# Extracellular sulfatase Sulf-1 (SULF1), Homo sapiens [Q8IWU6]

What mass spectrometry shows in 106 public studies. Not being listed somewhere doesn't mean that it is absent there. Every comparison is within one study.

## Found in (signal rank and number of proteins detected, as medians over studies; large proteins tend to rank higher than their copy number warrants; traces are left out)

- mesangial cells	#650 of 6800 (1 study)
- HFFF2 cells	#720 of 6700 (1 study)
- foreskin fibroblasts	#800 of 7200 (1 study)
- inner limiting membrane	#260 of 670 (1 study)
- pancreatic tumor	#1400 of 8200 (2 studies, 1300 to 1400)
- aortic valve	#1000 of 3800 (1 study)
- brain organoids (Homo sapiens with Oropouche virus)	#1200 of 5200 (1 study)
- Hs68 cells	#570 of 1200 (1 study)
- retinal pigment epithelium	#1500 of 7100 (1 study)
- iPSC-derived dopaminergic neurons	#1700 of 8800 (1 study)
- HFF-1 cells (Homo sapiens with Monkeypox virus)	#1000 of 3000 (1 study)
- occipital artery	#1300 of 4200 (1 study)
- JJN-3 cells	#1800 of 8400 (1 study)
- fibroblasts (Homo sapiens with Murine respirovirus)	#1700 of 7300 (1 study)
- carotid atherosclerotic plaque	#1300 of 4400 (1 study)
- temporal artery	#1300 of 4200 (1 study)
- skin fibroblasts	#1400 of 4300 (4 studies, 930 to 3000)
- pancreatic stroma	#990 of 2000 (1 study)
- coronary artery smooth muscle cells	#1400 of 3800 (1 study)
- Hs 766T cells	#1200 of 2700 (1 study)
- osteoblasts	#2100 of 7100 (1 study)
- pleura	#1900 of 5500 (1 study)
- fibroblasts	#1900 of 5700 (4 studies, 1800 to 2900)
- cerebral organoids	#2200 of 7200 (4 studies, 910 to 2900)
- bone marrow stromal stem cells	#1600 of 3700 (1 study)
- Hs 578T cells	#1900 of 5600 (2 studies, 1200 to 2700)
- iPSC-derived cardioids	#1800 of 4600 (1 study)
- lentoid bodies	#2700 of 8700 (1 study)
- pancreatic tumor stroma	#1300 of 1900 (1 study)
- kidney tubular epithelial cells	#2800 of 9200 (1 study)
- iPSC-derived neural cells	#2700 of 8300 (1 study)
- HFF-1 cells	#2100 of 5400 (3 studies, 970 to 5000)
- mitral valve	#1600 of 3000 (1 study)
- dermal fibroblasts	#2200 of 5000 (5 studies, 1400 to 2300)
- meibomian gland carcinoma cells	#2000 of 3800 (1 study)
- embryoid bodies	#2800 of 7200 (1 study)
- femoral artery	#2000 of 3600 (1 study)
- umbilical vein endothelial cells	#2500 of 5600 (2 studies, 1700 to 3300)
- cortical organoids	#2000 of 3400 (1 study)
- exocrine pancreas parenchyma	#2600 of 5900 (1 study)
- BJ-5ta cells	#2800 of 6400 (1 study)
- HFFF-TERT fibroblasts (Homo sapiens with human cytomegalovirus)	#3000 of 7300 (1 study)
- meninges	#2000 of 3100 (1 study)
- TT cells	#3400 of 8100 (1 study)
- NT2-D1 cells	#2600 of 4800 (1 study)
- mesenchymal stem cells	#2600 of 4800 (2 studies, 1600 to 3600)
- 3D bone model	#2200 of 3300 (1 study)
- KURAMOCHI cells	#2700 of 5100 (1 study)
- myotubes	#2700 of 4800 (1 study)
- fibroblasts (Homo sapiens with Human betaherpesvirus 5)	#3300 of 6900 (1 study)
- cardiac organoids	#3400 of 6600 (1 study)
- iPSC-derived endothelial cells	#3400 of 6700 (1 study)
- tumor	#3300 of 6200 (1 study)
- bone marrow mesenchymal stem cells	#2800 of 4000 (1 study)
- metastatic pancreatic ductal adenocarcinoma tumor	#3700 of 7000 (1 study)
- hepatic stellate cells	#3600 of 6400 (1 study)
- HUVEC	#4100 of 8500 (3 studies, 2000 to 4800)
- iPSC-derived retinal pigment epithelium	#4100 of 7600 (1 study)
- HFFF-TERT fibroblasts (Homo sapiens with Human betaherpesvirus 5)	#3800 of 6200 (1 study)
- HFF-1 cells (Homo sapiens with Human betaherpesvirus 5)	#3400 of 5100 (1 study)
- bone marrow mesenchymal stromal cells	#3700 of 5800 (1 study)
- HFFF2 cells (Homo sapiens with Human betaherpesvirus 5)	#4000 of 6800 (1 study)
- RD cells	#4400 of 7700 (2 studies, 2700 to 6100)
- iPSC-derived cardiomyocytes	#4100 of 6500 (1 study)
- iPSC-derived midbrain progenitor cells	#4200 of 6700 (1 study)
- liver metastasis	#4300 of 7000 (1 study)
- induced pluripotent stem cells	#4400 of 7300 (2 studies, 4100 to 4800)
- choroid plexus organoids	#4200 of 6300 (1 study)
- synovial membrane	#4500 of 7000 (1 study)
- iPSC-derived astrocytes	#4500 of 6800 (2 studies, 4300 to 4700)
- IMR-90 cells	#4800 of 7500 (1 study)
- ovarian tumor	#5000 of 8100 (2 studies, 4200 to 5900)
- DAOY cells	#4800 of 7000 (1 study)
- embryonic stem cells	#5700 of 9300 (2 studies, 5400 to 6000)
- blood outgrowth endothelial cells	#5400 of 8300 (1 study)
- MM.1S cells	#5600 of 8300 (1 study)
- colorectal tumor	#6300 of 10000 (1 study)

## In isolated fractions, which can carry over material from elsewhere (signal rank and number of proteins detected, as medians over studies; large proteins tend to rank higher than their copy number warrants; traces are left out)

- J82 cells, extracellular matrix	#9 of 430 (1 study)
- T-47D cells, extracellular vesicles	#84 of 690 (1 study)
- blood vessel organoids, secretome	#110 of 510 (1 study)
- UM-UC-3 cells, extracellular matrix	#150 of 650 (1 study)
- bone marrow mesenchymal stem cells, culture medium	#180 of 870 (1 study)
- HUVEC, extracellular matrix deposit	#270 of 1700 (1 study)
- HUVEC, culture medium	#380 of 3100 (1 study)
- T24 cells, extracellular matrix	#210 of 880 (1 study)
- ASC52telo cells, extracellular vesicles	#550 of 3700 (1 study)
- pancreatic stellate cells, culture medium	#330 of 1100 (1 study)
- mesenchymal stromal cells, extracellular vesicles	#520 of 2200 (1 study)
- HEK293T cells, REEP5-positive ER membrane vesicles	#880 of 3700 (1 study)
- engineered vascular tissue, ECM-enriched extract (guanidine)	#1900 of 7800 (1 study)

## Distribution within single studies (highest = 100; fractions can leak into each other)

- MCF7 cells 100, CAL-51 cells 48, T47D cells 35, HCC1143 cells 28, down to BT-20 cells 16
- foreskin fibroblasts 100, embryoid bodies 28, induced pluripotent stem cells 14
- foreskin fibroblasts 100, embryoid bodies 38, embryonic stem cells 30
- foreskin fibroblasts 100, embryoid bodies 21, embryonic stem cells 13
- TT cells 100
- SNU-182 cells 100, SNU-387 cells 85, PH5CH cells 60, HLF cells 23, down to HLE cells 20
- fractions of HEK293T cells: REEP5-positive ER membrane vesicles 100, microsomes 26, whole 10

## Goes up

- extracellular vesicles isolated from the interstitium of human colon tissue | colon tumour vs non-tumour mucosa | 4.9x (n=10)
- embryoid bodies differentiated from human hi12 iPSCs vs human hi12 induced pluripotent stem cells | embryoid bodies vs iPSCs | 1.8x (n=3)
- embryoid bodies differentiated from human HS980 embryonic stem cells vs human HS980 embryonic stem cells | embryoid body differentiation vs undifferentiated stem cells | 1.6x (n=3)
- human Hs578T breast cancer cells | CD44 siRNA knockdown vs control | 1.6x (n=3)
- proliferative early-passage human IMR90 lung fibroblasts | Inflachromene (5 days) vs untreated | 2x (n=3)
- proliferative early-passage human IMR90 lung fibroblasts | DMAG-17 (3 days) vs untreated | 1.9x (n=3)
- proliferative early-passage human IMR90 lung fibroblasts | serum starvation (0.01% FBS, 1 day) vs complete medium | 5.8x (n=3)
- H9 human embryonic stem cells differentiating into induced neurons by NGN2 induction | day 1 vs day 0 of neuronal differentiation | 5x (n=2)
- H9 human embryonic stem cells differentiating into induced neurons by NGN2 induction | day 2 vs day 0 of neuronal differentiation | 3.6x (n=2)
- H9 human embryonic stem cells differentiating into induced neurons by NGN2 induction | day 4 vs day 0 of neuronal differentiation | 5.7x (n=2)
- H9 human embryonic stem cells differentiating into induced neurons by NGN2 induction | day 6 vs day 0 of neuronal differentiation | 4.7x (n=2); this study has 4 more such comparisons
- human iPSC-derived cardiomyocytes | day 60 vs day 5 of maturation, cTnC D65A mutant | 32x (n=3)
- human induced pluripotent stem cells differentiated into keratinocytes in culture | day 17 of differentiation vs day 0 | quantified only in Day 17 (n=5)
- primary human myotubes differentiated in culture from skeletal muscle myoblasts in serum-free medium | IGF1 supplementation vs none, day 9 of differentiation | 1.8x (n=4)
- pancreatic cells differentiated in vitro from human embryonic stem cell line HUES8 | day 59 duct-like organoids vs day 13 pancreatic progenitors | 2.8x (n=3)
- human RPE1 cells arrested in G1 with palbociclib | palbociclib 6 days vs 2 days | 2.1x (n=3)
- in vitro differentiated human SGBS adipocytes | 10 µM TBBPA vs DMSO (8 days) | 2x (n=4)
- in vitro differentiated human SGBS adipocytes | 10 µM TCBPA vs DMSO (8 days) | 2.2x (n=4)
- human umbilical vein endothelial cells (HUVEC) cultured under flow or static conditions | laminar shear stress vs static | 1.7x (n=4)
- human umbilical vein endothelial cells (HUVEC) cultured under flow or static conditions | laminar vs oscillatory shear stress | 2x (n=4)

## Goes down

- human ASC/TERT1 adipose-derived mesenchymal stem cells carrying an empty vector | osteogenic induction for 14 days vs growth medium (day 0), mock control cells | 2.2x (n=3)
- brain organoids derived from human induced pluripotent stem cells | novel reassortant OROV infection vs mock | 7.8x (n=3)
- normal human dermal fibroblasts cultured in vitro | conversion into adipocyte-like cells vs non-converted fibroblasts | quantified only in Fibroblasts (n=6)
- human HFF-1 foreskin fibroblasts | HCMV infection (48 h) vs mock, in wild-type cells | 1.7x (n=4)
- human HFF-1 foreskin fibroblasts | HCMV infection (72 h) vs mock, in wild-type cells | 2.4x (n=4)
- human HFF-1 foreskin fibroblasts | HCMV infection (48 h) vs mock, in ZAP knockout cells | 2x (n=4)
- human HFF-1 foreskin fibroblasts | HCMV infection (72 h) vs mock, in ZAP knockout cells | 4x (n=4)
- NP-40-insoluble fraction of human IMR90 lung fibroblasts | replicative senescent vs proliferative | 10x (n=4)
- NP-40-insoluble fraction of human IMR90 lung fibroblasts | replicative senescent vs proliferative, both ATP-supplemented | 4.7x (n=4)
- human IMR90 lung fibroblasts | replicative senescent vs proliferative cells | 1.6x (n=4)
- human IMR90 lung fibroblasts | replicative senescence vs proliferative cells | 1.9x (n=4)
- human IMR90 lung fibroblasts | replicative senescence vs proliferative | 2.9x (n=4)
- human IMR90 lung fibroblasts | replicative senescence vs proliferative, both treated with 8 uM Bortezomib for 4 h | 3.4x (n=4)
- primary human kidney proximal tubular epithelial cells (hTECs) expanded in culture | TGF-β for 48 h (samples labelled tgfb_2ug) vs untreated | 1.3x (n=3)
- primary human myotubes differentiated in culture from skeletal muscle myoblasts in serum-free medium | day 10 vs day 1 of differentiation, without IGF1 | 2.5x (n=4)
- primary human myotubes differentiated in culture from skeletal muscle myoblasts in serum-free medium | day 10 vs day 1 of differentiation, with IGF1 | 2.8x (n=4)
- human RD embryonal rhabdomyosarcoma cells | STAU1 knockdown vs control | 6x (n=3)
- human induced pluripotent stem cell-derived retinal pigment epithelium monolayers | 12 h after enzymatic dissociation vs undissociated monolayer | 3.1x (n=3)
- human induced pluripotent stem cell-derived retinal pigment epithelium monolayers | 48 h after enzymatic dissociation vs undissociated monolayer | 2.9x (n=3)
- human RPE1 cells arrested in G1 with palbociclib | enlarged cells vs contact-inhibited cells, both in palbociclib for 6 days | 2.5x (n=3)
- primary human umbilical vein endothelial cells (HUVEC) | 1 mM glyoxal (48 h) vs untreated | 4.5x (n=4)

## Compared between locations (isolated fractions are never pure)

- Homo sapiens | fibroblasts vs iPSCs | 6.8x higher (n=3)
- Homo sapiens | foreskin fibroblasts vs H9 embryonic stem cells | 3.3x higher (n=3)
- Homo sapiens | foreskin fibroblasts vs HS980 embryonic stem cells | 7.5x higher (n=3)
- human HEK293T cells expressing cleavable epitope-tagged REEP5 | microsomes vs cell lysate | 2.4x higher (n=3)
- Homo sapiens | KURAMOCHI vs OVSAHO cells | quantified only in KURAMOCHI (n=6)
- Homo sapiens | KURAMOCHI vs NIHOVCAR3 cells | quantified only in KURAMOCHI (n=6)
- Homo sapiens | KURAMOCHI vs CAOV3 cells | quantified only in KURAMOCHI (n=6)
- Homo sapiens | stroma vs tumor epithelium | 5.6x higher (n=15)